**Proteome of the somatosensory cortex in Wistar rats (rows 1–359 of 1799)**

Somatosensory cortex was dissected from Wistar rats that served as non-epileptic controls in a study of GAERS, an inbred rat model of genetic absence epilepsy. In that model, spike-and-wave discharges are thought to begin in the somatosensory cortex and spread through cortico-thalamic circuits. Total protein was extracted and analysed by label-free shotgun proteomics.

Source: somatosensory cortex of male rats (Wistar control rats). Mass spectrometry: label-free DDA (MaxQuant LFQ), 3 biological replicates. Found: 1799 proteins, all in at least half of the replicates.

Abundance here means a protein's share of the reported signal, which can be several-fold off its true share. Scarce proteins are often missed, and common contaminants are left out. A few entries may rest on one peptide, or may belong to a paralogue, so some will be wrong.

  Tubb4b Tubulin beta-4B chain [Q6P9T8] [59000 ppm]
  Tuba1a Tubulin alpha-1A chain [P68370] [45000 ppm]
  Plp1 Myelin proteolipid protein [P60203] [35000 ppm]
  Gapdh Glyceraldehyde-3-phosphate dehydrogenase [P04797] [33000 ppm]
  Atp1a3 Sodium/potassium-transporting ATPase subunit alpha-3 [P06687] [23000 ppm]
  Dpysl2 Dihydropyrimidinase-related protein 2 [P47942] [20000 ppm]
  Actg1 Actin, cytoplasmic 2 [P63259] [20000 ppm]
  Ckb Creatine kinase B-type [P07335] [20000 ppm]
  Cnp 2',3'-cyclic-nucleotide 3'-phosphodiesterase [P13233] [15000 ppm]
  A0A0G2JSW3 [13000 ppm]
  Mbp Myelin basic protein [P02688] [13000 ppm]
  Atp5f1b ATP synthase F(1) complex catalytic subunit beta, mitochondrial [P10719] [12000 ppm]
  Hspa8 Heat shock cognate 71 kDa protein [P63018] [12000 ppm]
  Cltc Clathrin heavy chain 1 [P11442] [12000 ppm]
  Stxbp1 Syntaxin-binding protein 1 [P61765] [11000 ppm]
  Ywhaz 14-3-3 protein zeta/delta [P63102] [10000 ppm]
  Atp5f1a ATP synthase F(1) complex subunit alpha, mitochondrial [P15999] [9400 ppm]
  Pkm/Pklr Pyruvate kinase PKM [P11980] [9100 ppm]
  Aldoc Fructose-bisphosphate aldolase C [P09117] [8800 ppm]
  Mdh2 Malate dehydrogenase, mitochondrial [P04636] [8600 ppm]
  Got2 Aspartate aminotransferase, mitochondrial [P00507] [8600 ppm]
  Aco2 Aconitate hydratase, mitochondrial [Q9ER34] [8600 ppm]
  Syn1 Synapsin-1 [P09951] [7700 ppm]
  Tpi1 Triosephosphate isomerase [P48500] [7600 ppm]
  Eno1 Alpha-enolase [P04764] [7400 ppm]
  Pgk1 Phosphoglycerate kinase 1 [P16617] [7300 ppm]
  Sptan1 Spectrin alpha chain, non-erythrocytic 1 [P16086] [6700 ppm]
  Dnm1 Dynamin-1 [P21575] [6200 ppm]
  Slc25a4 ADP/ATP translocase 1 [Q05962] [6000 ppm]
  Eno2 Gamma-enolase [P07323] [5900 ppm]
  Nsf Vesicle-fusing ATPase [Q9QUL6] [5900 ppm]
  Aldoa Fructose-bisphosphate aldolase A [P05065] [5800 ppm]
  Mdh1 Malate dehydrogenase, cytoplasmic [O88989] [5600 ppm]
  Atp1b1 Sodium/potassium-transporting ATPase subunit beta-1 [P07340] [5400 ppm]
  Atp1a1/Atp4a Sodium/potassium-transporting ATPase subunit alpha-1 [P06685] [5400 ppm]
  Tubb2b Tubulin beta-2B chain [Q3KRE8] [5200 ppm]
  Gdi1 Rab GDP dissociation inhibitor alpha [P50398] [5200 ppm]
  Tubb3 Tubulin beta-3 chain [Q4QRB4] [5100 ppm]
  Actc1/Acta1/Acta2/… Actin, alpha cardiac muscle 1 [P68035] [5000 ppm]
  Ckmt1/Ckmt2 Creatine kinase U-type, mitochondrial [P25809] [4700 ppm]
  Got1 Aspartate aminotransferase, cytoplasmic [P13221] [4600 ppm]
  Hsp90ab1 Heat shock protein HSP 90-beta [P34058] [4500 ppm]
  Ppia Peptidyl-prolyl cis-trans isomerase A [P10111] [4400 ppm]
  Map2 Microtubule-associated protein 2 [P15146] [4200 ppm]
  Tuba1b Tubulin alpha-1B chain [Q6P9V9] [4100 ppm]
  Sptbn1 Spectrin beta chain [G3V6S0] [4100 ppm]
  Ldha L-lactate dehydrogenase A chain [P04642] [4000 ppm]
  Ywhag 14-3-3 protein gamma [P61983] [4000 ppm]
  Gpi Glucose-6-phosphate isomerase [Q6P6V0] [4000 ppm]
  Ldhb L-lactate dehydrogenase B chain [P42123] [4000 ppm]
  Ywhae 14-3-3 protein epsilon [P62260] [3900 ppm]
  Gnao1/Gnat3 Guanine nucleotide-binding protein G(o) subunit alpha [P59215] [3600 ppm]
  B4F7C2 [3600 ppm]
  Pebp1 Phosphatidylethanolamine-binding protein 1 [P31044] [3400 ppm]
  Hsp90aa1 Heat shock protein HSP 90-alpha [P82995] [3300 ppm]
  Vdac1 Non-selective voltage-gated ion channel VDAC1 [Q9Z2L0] [3300 ppm]
  Eef1a2 Elongation factor 1-alpha 2 [P62632] [3200 ppm]
  Gnb1 Guanine nucleotide-binding protein G(I)/G(S)/G(T) subunit beta-1 [P54311] [3100 ppm]
  Atp1a2/Atp1a4/Atp12a Sodium/potassium-transporting ATPase subunit alpha-2 [P06686] [3100 ppm]
  Eef1a1 Elongation factor 1-alpha 1 [P62630] [3100 ppm]
  Calm3/Calm2/Calm1/… Calmodulin-3 [P0DP31] [3100 ppm]
  Uchl1 Ubiquitin carboxyl-terminal hydrolase isozyme L1 [Q00981] [3000 ppm]
  Hk1 Hexokinase-1 [P05708] [3000 ppm]
  Slc1a2 Excitatory amino acid transporter 2 [P31596] [2900 ppm]
  Pgam1/Pgam2 Phosphoglycerate mutase 1 [P25113] [2900 ppm]
  Cfl1 Cofilin-1 [P45592] [2900 ppm]
  Dync1h1 Cytoplasmic dynein 1 heavy chain 1 [P38650] [2700 ppm]
  Atp2b1 Plasma membrane calcium-transporting ATPase 1 [P11505] [2700 ppm]
  Glul Glutamine synthetase [P09606] [2700 ppm]
  S100b Protein S100-B [P04631] [2600 ppm]
  Atp6v1b2 V-type proton ATPase subunit B, brain isoform [P62815] [2500 ppm]
  Hspd1 60 kDa heat shock protein, mitochondrial [P63039] [2500 ppm]
  Tubb5 Tubulin beta-5 chain [P69897] [2500 ppm]
  Atp6v1a V-type proton ATPase catalytic subunit A [D4A133] [2400 ppm]
  Slc25a3 Solute carrier family 25 member 3 [P16036] [2400 ppm]
  Syn2 Synapsin-2 [Q63537] [2400 ppm]
  Uqcrc2 Cytochrome b-c1 complex subunit 2, mitochondrial [P32551] [2400 ppm]
  Ywhah 14-3-3 protein eta [P68511] [2400 ppm]
  Epb41l2 Erythrocyte membrane protein band 4.1-like 2 [D3ZDT1] [2400 ppm]
  Cs Citrate synthase, mitochondrial [Q8VHF5] [2300 ppm]
  Sncb Beta-synuclein [Q63754] [2200 ppm]
  Ca2 Carbonic anhydrase 2 [P27139] [2200 ppm]
  Rab3a Ras-related protein Rab-3A [P63012] [2200 ppm]
  Crmp1 Dihydropyrimidinase-related protein 1 [Q62950] [2100 ppm]
  Ap2b1 AP-2 complex subunit beta [P62944] [2100 ppm]
  Hspa9 Stress-70 protein, mitochondrial [P48721] [2000 ppm]
  Alb Albumin [P02770] [1900 ppm]
  Camk2a Calcium/calmodulin-dependent protein kinase type II subunit alpha [P11275] [1900 ppm]
  Idh3a Isocitrate dehydrogenase [NAD] subunit alpha, mitochondrial [Q99NA5] [1900 ppm]
  Vcp Transitional endoplasmic reticulum ATPase [P46462] [1900 ppm]
  Ap2a2 AP-2 complex subunit alpha-2 [P18484] [1900 ppm]
  Pfkp ATP-dependent 6-phosphofructokinase, platelet type [P47860] [1800 ppm]
  Hbb Hemoglobin subunit beta-1 [P02091] [1800 ppm]
  Ppp2r1b Serine/threonine-protein phosphatase 2A 65 kDa regulatory subunit A beta isoform [Q4QQT4] [1800 ppm]
  Dlat Dihydrolipoyllysine-residue acetyltransferase component of pyruvate dehydrogenase complex, mitochondrial [P08461] [1800 ppm]
  Glud1 Glutamate dehydrogenase 1, mitochondrial [P10860] [1800 ppm]
  Ywhaq 14-3-3 protein theta [P68255] [1800 ppm]
  Ywhab 14-3-3 protein beta/alpha [P35213] [1700 ppm]
  Pygb Glycogen phosphorylase, brain form [P53534] [1700 ppm]
  Septin5 Septin [D3ZDH8] [1700 ppm]
  Sod2 Superoxide dismutase [Mn], mitochondrial [P07895] [1700 ppm]
  Vamp2 Vesicle-associated membrane protein 2 [P63045] [1600 ppm]
  Septin7 Septin [A2VCW8] [1600 ppm]
  Arf1 ADP-ribosylation factor 1 [P84079] [1600 ppm]
  Rtn1 Reticulon-1 [Q64548] [1600 ppm]
  Sh3gl2 Endophilin-A1 [O35179] [1600 ppm]
  Syt1 Synaptotagmin-1 [P21707] [1600 ppm]
  Map1a Microtubule-associated protein 1A [A0A0G2K5C6] [1600 ppm]
  Prdx2 Peroxiredoxin-2 [P35704] [1500 ppm]
  Fkbp1a Peptidyl-prolyl cis-trans isomerase FKBP1A [Q62658] [1500 ppm]
  Stx1b Syntaxin-1B [P61265] [1500 ppm]
  Cox4i1 Cytochrome c oxidase subunit 4 isoform 1, mitochondrial [P10888] [1500 ppm]
  Tppp Tubulin polymerization-promoting protein [D3ZQL7] [1500 ppm]
  Tkt Transketolase [P50137] [1500 ppm]
  Ndrg2 Protein NDRG2 [Q8VBU2] [1500 ppm]
  Abat 4-aminobutyrate aminotransferase, mitochondrial [P50554] [1500 ppm]
  Map1b Microtubule-associated protein 1B [P15205] [1400 ppm]
  Atp5po ATP synthase peripheral stalk subunit OSCP, mitochondrial [Q06647] [1400 ppm]
  Ank2 Ankyrin 2 [F1M9N9] [1400 ppm]
  Napb Beta-soluble NSF attachment protein [P85969] [1400 ppm]
  Ppp3ca Protein phosphatase 3 catalytic subunit alpha [P63329] [1400 ppm]
  Dpysl5 Dihydropyrimidinase-related protein 5 [Q9JHU0] [1400 ppm]
  Rps27a/Uba52/Ubb/… Ubiquitin-ribosomal protein eS31 fusion protein [P62982] [1400 ppm]
  Ncam1 Neural cell adhesion molecule 1 [A0A0G2K0M8] [1300 ppm]
  Basp1 Brain acid soluble protein 1 [Q05175] [1300 ppm]
  Syp Synaptophysin [P07825] [1300 ppm]
  Qdpr Dihydropteridine reductase [P11348] [1300 ppm]
  Snap25/Snap23 Synaptosomal-associated protein 25 [P60881] [1300 ppm]
  Atp5pd ATP synthase peripheral stalk subunit d, mitochondrial [P31399] [1300 ppm]
  Dld Dihydrolipoyl dehydrogenase, mitochondrial [Q6P6R2] [1200 ppm]
  Snca Alpha-synuclein [P37377] [1200 ppm]
  Cycs Cytochrome c, somatic [P62898] [1200 ppm]
  Ap2m1 AP-2 complex subunit mu [P84092] [1200 ppm]
  Bin1/Bin2 Myc box-dependent-interacting protein 1 [O08839] [1200 ppm]
  Mapt Microtubule-associated protein tau [P19332] [1200 ppm]
  Atp6v0a1 V-type proton ATPase 116 kDa subunit a 1 [P25286] [1200 ppm]
  Atp2a2/Atp2a1/Atp2a3 Sarcoplasmic/endoplasmic reticulum calcium ATPase 2 [P11507] [1200 ppm]
  Tuba4a Tubulin alpha-4A chain [Q5XIF6] [1200 ppm]
  Atp6v1e1 V-type proton ATPase subunit E 1 [Q6PCU2] [1200 ppm]
  Gda Guanine deaminase [Q9WTT6] [1200 ppm]
  Tagln3 Transgelin-3 [P37805] [1100 ppm]
  Map6 Microtubule-associated protein 6 [Q63560] [1100 ppm]
  Gstp1 Glutathione S-transferase P [P04906] [1100 ppm]
  Pdhb Pyruvate dehydrogenase E1 component subunit beta, mitochondrial [P49432] [1100 ppm]
  Wdr1 WD repeat-containing protein 1 [Q5RKI0] [1100 ppm]
  Mif Macrophage migration inhibitory factor [P30904] [1100 ppm]
  Ndufs1 NADH-ubiquinone oxidoreductase 75 kDa subunit, mitochondrial [Q66HF1] [1100 ppm]
  Hbb-b1 Beta-glo [Q6PDU6] [1100 ppm]
  Cap1 Adenylyl cyclase-associated protein 1 [Q08163] [1000 ppm]
  Sirt2 NAD-dependent protein deacetylase sirtuin-2 [Q5RJQ4] [1000 ppm]
  Mapk1/Mapk4/Mapk6 Mitogen-activated protein kinase 1 [P63086] [1000 ppm]
  Gls Glutaminase kidney isoform, mitochondrial [P13264] [1000 ppm]
  Camk2b Calcium/calmodulin-dependent protein kinase type II subunit beta [P08413] [1000 ppm]
  Slc1a3/Slc1a6 Excitatory amino acid transporter 1 [P24942] [1000 ppm]
  Atp2b2 Plasma membrane calcium-transporting ATPase 2 [P11506] [990 ppm]
  Pacsin1 Protein kinase C and casein kinase substrate in neurons protein 1 [Q9Z0W5] [980 ppm]
  Pfkm ATP-dependent 6-phosphofructokinase [A0A0G2KBC7] [980 ppm]
  Dnm1l Dynamin-1-like protein [O35303] [970 ppm]
  Gdi2 Rab GDP dissociation inhibitor beta [P50399] [950 ppm]
  Idh3g Isocitrate dehydrogenase [NAD] subunit, mitochondrial [Q5XIJ3] [940 ppm]
  Mt-co2 Cytochrome c oxidase subunit 2 [P00406] [940 ppm]
  Septin6 Septin [B5DFG5] [930 ppm]
  Hspa4 Heat shock 70 kDa protein 4 [O88600] [930 ppm]
  Hspe1 10 kDa heat shock protein, mitochondrial [P26772] [920 ppm]
  Sucla2 Succinate--CoA ligase [ADP-forming] subunit beta, mitochondrial [F1LM47] [920 ppm]
  Vdac3 Non-selective voltage-gated ion channel VDAC3 [Q9R1Z0] [920 ppm]
  Park7 Parkinson disease protein 7 homolog [O88767] [920 ppm]
  Hspa12a Heat shock 70 kDa protein 12A [D3ZC55] [920 ppm]
  Ppp3r1 Calcineurin subunit B type 1 [P63100] [910 ppm]
  Prdx1 Peroxiredoxin-1 [Q63716] [910 ppm]
  Gng3 Guanine nucleotide-binding protein subunit gamma [G3V8K2] [900 ppm]
  Slc25a5 ADP/ATP translocase 2 [Q09073] [900 ppm]
  Ap2a1 AP-2 complex subunit alpha [D3ZUY8] [890 ppm]
  P11517 Hemoglobin subunit beta-2 [870 ppm]
  Vdac2 Non-selective voltage-gated ion channel VDAC2 [P81155] [870 ppm]
  Atp5f1c ATP synthase F(1) complex subunit gamma, mitochondrial [P35435] [860 ppm]
  Slc12a5 Solute carrier family 12 member 5 [Q63633] [850 ppm]
  P56571 ES1 protein homolog, mitochondrial [850 ppm]
  Eef2 Elongation factor 2 [P05197] [850 ppm]
  Uqcrc1 Cytochrome b-c1 complex subunit 1, mitochondrial [Q68FY0] [840 ppm]
  Uba1 Ubiquitin-like modifier-activating enzyme 1 [Q5U300] [830 ppm]
  Tufm Elongation factor Tu, mitochondrial [P85834] [830 ppm]
  Napa Alpha-soluble NSF attachment protein [P54921] [820 ppm]
  Nptn Neuroplastin [P97546] [820 ppm]
  Fh Fumarate hydratase, mitochondrial [P14408] [800 ppm]
  Fscn1 Fascin [P85845] [780 ppm]
  Prdx5 Peroxiredoxin-5, mitochondrial [Q9R063] [780 ppm]
  Nme1 Nucleoside diphosphate kinase A [Q05982] [780 ppm]
  Snap91 Synaptosome associated protein 91 [A0A0G2K0B6] [780 ppm]
  Gstm1 Glutathione S-transferase Mu 1 [P04905] [770 ppm]
  Gstm7 Glutathione S-transferase Mu 7 [P08009] [770 ppm]
  Gng2 Guanine nucleotide-binding protein subunit gamma [Q45QK6] [760 ppm]
  Gnb2 Guanine nucleotide-binding protein G(I)/G(S)/G(T) subunit beta-2 [P54313] [760 ppm]
  Amph Amphiphysin [O08838] [750 ppm]
  Ogdh 2-oxoglutarate dehydrogenase complex component E1 [Q5XI78] [750 ppm]
  Idh3B Isocitrate dehydrogenase [NAD] subunit beta, mitochondrial [Q68FX0] [750 ppm]
  Synj1 Synaptojanin-1 [Q62910] [750 ppm]
  Prdx3 Thioredoxin-dependent peroxide reductase, mitochondrial [Q9Z0V6] [740 ppm]
  Septin11 Septin-11 [B3GNI6] [740 ppm]
  Nipsnap1 Nipsnap homolog 1 [G3V728] [740 ppm]
  Myh10/Myh11 Myosin-10 [Q9JLT0] [730 ppm]
  Atp1b2 Sodium/potassium-transporting ATPase subunit beta-2 [P13638] [730 ppm]
  Septin3 Neuronal-specific septin-3 [Q9WU34] [730 ppm]
  Psat1 Phosphoserine aminotransferase [A0A0G2K931] [730 ppm]
  Atp6v0d1 V-type proton ATPase subunit [Q5M7T6] [720 ppm]
  Calr Calreticulin [P18418] [720 ppm]
  Cap2 Adenylyl cyclase-associated protein 2 [P52481] [720 ppm]
  Cox6c2/Cox6c1 Cytochrome c oxidase subunit 6C-2 [P11951] [720 ppm]
  Suclg1 Succinate--CoA ligase [ADP/GDP-forming] subunit alpha, mitochondrial [P13086] [720 ppm]
  Acot7 Cytosolic acyl coenzyme A thioester hydrolase [Q64559] [710 ppm]
  Ran/Rasl2-9 GTP-binding nuclear protein Ran [P62828] [700 ppm]
  Q4QQV0 [700 ppm]
  Hint1 Adenosine 5'-monophosphoramidase HINT1 [P62959] [700 ppm]
  Slc25a12 Electrogenic aspartate/glutamate antiporter SLC25A12, mitochondrial [F1LX07] [700 ppm]
  Arl8b ADP-ribosylation factor-like protein 8B [Q66HA6] [690 ppm]
  Rap1gds1 Rap1 GTPase-GDP dissociation stimulator 1 [F1M7Y3] [690 ppm]
  D3ZSF3 [680 ppm]
  Slc25a11 Mitochondrial 2-oxoglutarate/malate carrier protein [P97700] [670 ppm]
  Arhgdia Rho GDP-dissociation inhibitor 1 [Q5XI73] [670 ppm]
  Pcmt1 Protein-L-isoaspartate(D-aspartate) O-methyltransferase [P22062] [670 ppm]
  Cyc1 Cytochrome c-1 [D3ZFQ8] [670 ppm]
  Prdx6 Peroxiredoxin-6 [O35244] [660 ppm]
  Cand1 Cullin-associated NEDD8-dissociated protein 1 [P97536] [660 ppm]
  Pdha1 Pyruvate dehydrogenase E1 component subunit alpha, somatic form, mitochondrial [P26284] [660 ppm]
  Rac1 Ras-related C3 botulinum toxin substrate 1 [Q6RUV5] [660 ppm]
  Cplx2 Complexin-2 [P84087] [660 ppm]
  Ak1 Adenylate kinase isoenzyme 1 [P39069] [650 ppm]
  Dpysl3 Dihydropyrimidinase-related protein 3 [Q62952] [650 ppm]
  Cox5a Cytochrome c oxidase subunit 5A, mitochondrial [P11240] [650 ppm]
  Stx1a Syntaxin-1A [P32851] [650 ppm]
  Epb41l3 Erythrocyte membrane protein band 4.1-like 3 [A0A0G2K1Q9] [640 ppm]
  Aak1 AP2-associated protein kinase 1 [P0C1X8] [630 ppm]
  Pdia3 Protein disulfide-isomerase A3 [P11598] [630 ppm]
  Mog Myelin-oligodendrocyte glycoprotein [Q63345] [630 ppm]
  Gsta3/Gsta5 Glutathione S-transferase alpha-3 [P04904] [620 ppm]
  Cntn1 Contactin-1 [Q63198] [620 ppm]
  Cnrip1 CB1 cannabinoid receptor-interacting protein 1 [Q5M7A7] [620 ppm]
  Hspa5 Endoplasmic reticulum chaperone BiP [P06761] [610 ppm]
  Atp5pb ATP synthase peripheral stalk subunit b, mitochondrial [P19511] [610 ppm]
  Uqcrfs1 Cytochrome b-c1 complex subunit Rieske, mitochondrial [P20788] [600 ppm]
  Dbi Acyl-CoA-binding protein [P11030] [600 ppm]
  Atp6v1h V-type proton ATPase subunit H [A0A0G2K9J2] [600 ppm]
  Atp6v1g2 V-type proton ATPase subunit G [Q8R2H0] [600 ppm]
  Sdha Succinate dehydrogenase [ubiquinone] flavoprotein subunit, mitochondrial [Q920L2] [580 ppm]
  Nckap1 Nck-associated protein 1 [P55161] [580 ppm]
  Rab3d GTP-binding protein Rab-3D [Q63942] [580 ppm]
  Aldh5a1 Succinate-semialdehyde dehydrogenase, mitochondrial [P51650] [580 ppm]
  Auh Methylglutaconyl-CoA hydratase, mitochondrial [F1LU71] [580 ppm]
  Cct4 T-complex protein 1 subunit delta [Q7TPB1] [570 ppm]
  Cadps Calcium-dependent secretion activator 1 [Q62717] [570 ppm]
  Npepps Aminopeptidase [F1M9V7] [560 ppm]
  Slc3a2 Amino acid transporter heavy chain SLC3A2 [A0A0H2UHQ0] [560 ppm]
  Cct8 T-complex protein 1 subunit theta [D4ACB8] [560 ppm]
  Ndufv1 NADH dehydrogenase [ubiquinone] flavoprotein 1, mitochondrial [Q5XIH3] [560 ppm]
  Septin8 Septin-8 [B0BNF1] [560 ppm]
  Actbl2 Actin, beta-like 2 [D3ZRN3] [560 ppm, found in 2 of 3]
  Gpm6a Neuronal membrane glycoprotein M6-a [Q812E9] [560 ppm]
  Epb41l1 Band 4.1-like protein 1 [Q9WTP0] [550 ppm]
  Atp6v1c1/Atp6v1c2 V-type proton ATPase subunit C 1 [Q5FVI6] [550 ppm]
  Atp2b3 Plasma membrane calcium-transporting ATPase 3 [Q64568] [550 ppm]
  Scrn1 Secernin-1 [Q6AY84] [540 ppm]
  Nme2 Nucleoside diphosphate kinase B [P19804] [540 ppm]
  Dctn2 Dynactin subunit 2 [Q6AYH5] [530 ppm]
  Hspa4l Heat shock 70 kDa protein 4L [B4F772] [530 ppm]
  Pfn2 Profilin-2 [Q9EPC6] [530 ppm]
  Cisd1 CDGSH iron-sulfur domain-containing protein 1 [B0K020] [520 ppm]
  Stip1 Stress-induced-phosphoprotein 1 [O35814] [520 ppm]
  Hsp90b1 Endoplasmin [Q66HD0] [520 ppm]
  Akr1b1 Aldo-keto reductase family 1 member B1 [P07943] [520 ppm]
  Sptbn2 Spectrin beta chain, non-erythrocytic 2 [Q9QWN8] [510 ppm]
  Hsph1 Heat shock protein 105 kDa [Q66HA8] [510 ppm]
  Gpd1 Glycerol-3-phosphate dehydrogenase [NAD(+)], cytoplasmic [O35077] [510 ppm]
  Ahcyl1 S-adenosylhomocysteine hydrolase-like protein 1 [B5DFN2] [500 ppm]
  H4c2 Histone H4 [P62804] [500 ppm, found in 2 of 3]
  Cltb Clathrin light chain B [P08082] [500 ppm]
  Stmn1 Stathmin [P13668] [500 ppm]
  Akr1a1 Aldo-keto reductase family 1 member A1 [P51635] [500 ppm]
  Ncdn Neurochondrin [O35095] [490 ppm]
  Sfxn3 Sideroflexin-3 [Q9JHY2] [490 ppm]
  Nfasc Neurofascin [D3ZNW5] [490 ppm]
  Csrp1 Cysteine and glycine-rich protein 1 [P47875] [490 ppm]
  Rtn3 Reticulon-3 [Q6RJR6] [490 ppm]
  Cend1 Cell cycle exit and neuronal differentiation protein 1 [Q5FVI4] [480 ppm]
  Acat1 Acetyl-CoA acetyltransferase, mitochondrial [P17764] [480 ppm]
  Aldh6a1 Methylmalonate-semialdehyde/malonate-semialdehyde dehydrogenase [acylating], mitochondrial [Q02253] [470 ppm]
  Rtn4 Reticulon-4 [Q9JK11] [470 ppm]
  Sirpa Tyrosine-protein phosphatase non-receptor type substrate 1 [P97710] [470 ppm]
  Mag Myelin-associated glycoprotein [P07722] [470 ppm]
  Vsnl1 Visinin-like protein 1 [P62762] [470 ppm]
  Pygm Glycogen phosphorylase, muscle form [P09812] [470 ppm]
  Add2 Beta-adducin [Q05764] [460 ppm]
  Uqcrb Cytochrome b-c1 complex subunit 7 [B2RYS2] [460 ppm]
  Add1 Alpha-adducin [Q63028] [460 ppm]
  Dpysl4 Dihydropyrimidinase-related protein 4 [Q62951] [460 ppm]
  Arpc1a/Arpc1b Actin-related protein 2/3 complex subunit 1A [Q99PD4] [460 ppm]
  Cyrib Fam49b protein [B2GUZ9] [450 ppm]
  Ndufv2 NADH dehydrogenase [ubiquinone] flavoprotein 2, mitochondrial [P19234] [450 ppm]
  Ndufb10 NADH dehydrogenase [ubiquinone] 1 beta subcomplex subunit 10 [D4A0T0] [450 ppm]
  Dclk1 Serine/threonine-protein kinase DCLK1 [A0A3Q9WS43] [450 ppm]
  Gap43 Neuromodulin [P07936] [450 ppm]
  Atp5mg ATP synthase F(0) complex subunit g, mitochondrial [Q6PDU7] [450 ppm]
  Mtpn Myotrophin [P62775] [450 ppm]
  Hnrnpa2b1 Heterogeneous nuclear ribonucleoproteins A2/B1 [A7VJC2] [440 ppm]
  Tomm70 Mitochondrial import receptor subunit TOM70 [Q75Q39] [440 ppm]
  Cct6a T-complex protein 1 subunit zeta [Q3MHS9] [440 ppm]
  Ppp2cb/Ppp4c Serine/threonine-protein phosphatase 2A catalytic subunit beta isoform [P62716] [440 ppm]
  Rab11b/Rab11a Ras-related protein Rab-11B [O35509] [440 ppm]
  Camkv CaM kinase-like vesicle-associated protein [Q63092] [440 ppm]
  Pdxk Pyridoxal kinase [O35331] [440 ppm]
  Fasn Fatty acid synthase [P12785] [440 ppm]
  Dnm2 Dynamin-2 [P39052] [440 ppm]
  Mapre2 Microtubule-associated protein RP/EB family member 2 [Q3B8Q0] [440 ppm]
  Ndufa10 NADH dehydrogenase [ubiquinone] 1 alpha subcomplex subunit 10, mitochondrial [Q561S0] [430 ppm]
  Plcb1/Plcb2 1-phosphatidylinositol 4,5-bisphosphate phosphodiesterase beta-1 [P10687] [430 ppm]
  Rab6b Ras-related protein Rab-6B [A0A0G2JT78] [420 ppm]
  Cyfip2 Cytoplasmic FMR1-interacting protein [A0A0G2JT63] [420 ppm]
  Dlst Dihydrolipoyllysine-residue succinyltransferase component of 2-oxoglutarate dehydrogenase complex, mitochondrial [Q01205] [420 ppm]
  Letm1 Mitochondrial proton/calcium exchanger protein [Q5XIN6] [420 ppm]
  Oxct1 Succinyl-CoA:3-ketoacid coenzyme A transferase 1, mitochondrial [B2GV06] [410 ppm]
  Ddt D-dopachrome decarboxylase [P80254] [410 ppm]
  Napg Gamma-soluble NSF attachment protein [A0A0G2K350] [410 ppm]
  Dmxl2 Dmx-like 2 [F1M3W5] [410 ppm]
  Immt MICOS complex subunit Mic60 [Q3KR86] [410 ppm]
  Ndufs2 NADH dehydrogenase [ubiquinone] iron-sulfur protein 2, mitochondrial [Q641Y2] [410 ppm]
  Rab7a Ras-related protein Rab-7a [P09527] [400 ppm]
  Tubb2a Tubulin beta-2A chain [P85108] [400 ppm]
  Atp2b4 Plasma membrane calcium-transporting ATPase 4 [Q64542] [400 ppm]
  Marcks Myristoylated alanine-rich C-kinase substrate [P30009] [400 ppm]
  A0A140TAA1 [400 ppm]
  Bclaf1 Mitochondrial fission regulator 2 [A0A0G2K2S3] [400 ppm]
  Prkaca cAMP-dependent protein kinase catalytic subunit alpha [P27791] [400 ppm]
  Dnajc6 Auxilin [A0A0G2JY26] [390 ppm]
  Nrcam Neuronal cell adhesion molecule [Q6PW35] [390 ppm]
  Ndufb4 NADH dehydrogenase [ubiquinone] 1 beta subcomplex subunit 4 [F1LPG5] [390 ppm]
  Acsl6 Long-chain-fatty-acid--CoA ligase 6 [P33124] [390 ppm]
  Kpnb1 Importin subunit beta-1 [P52296] [380 ppm]
  Actr2 Actin-related protein 2 [Q5M7U6] [380 ppm]
  Cox6b1 Cytochrome c oxidase subunit 6B1 [D3ZSB0] [380 ppm]
  Ddah1 N(G),N(G)-dimethylarginine dimethylaminohydrolase 1 [O08557] [380 ppm]
  Gmfb/Gmfg Glia maturation factor beta [Q63228] [380 ppm]
  Txn Thioredoxin [P11232] [380 ppm]
  Crym Ketimine reductase mu-crystallin [Q9QYU4] [380 ppm]
  Rab1b Ras-related protein Rab-1B [P10536] [380 ppm]
  Actr3 Actin-related protein 3 [Q4V7C7] [380 ppm]
  Capzb F-actin-capping protein subunit beta [Q5XI32] [370 ppm]
  Ndufs3 NADH dehydrogenase [ubiquinone] iron-sulfur protein 3, mitochondrial [D3ZG43] [370 ppm]
  Actn4 Actinin alpha 4 [A0A0G2K5U9] [370 ppm]
  Pgm1 Phosphoglucomutase-1 [P38652] [370 ppm]
  Ppp1r7 Protein phosphatase 1 regulatory subunit 7 [Q5HZV9] [360 ppm]
  Lancl1 Glutathione S-transferase LANCL1 [Q9QX69] [360 ppm]
  Pitpna Phosphatidylinositol transfer protein alpha isoform [P16446] [360 ppm]
  Lgi1 Leucine-rich glioma-inactivated protein 1 [Q8K4Y5] [360 ppm]
  Cd81 CD81 antigen [Q62745] [350 ppm]
  Capza2 F-actin-capping protein subunit alpha-2 [Q3T1K5] [350 ppm]
  B2RZD6 [350 ppm]
  Phb2 Prohibitin-2 [Q5XIH7] [340 ppm]
  Clta Clathrin light chain A [P08081] [340 ppm]
  Pafah1b2 Platelet-activating factor acetylhydrolase IB subunit alpha2 [O35264] [340 ppm]
  Cct3 T-complex protein 1 subunit gamma [Q6P502] [340 ppm]

Tubulins, glycolytic enzymes such as Gapdh, and the neuronal sodium pump subunit Atp1a3 rank near the top. Myelin proteins (Plp1, Cnp, Mbp) and synaptic vesicle machinery (Stxbp1, Syn1, Dnm1, Nsf) are also prominent, as expected for cortex.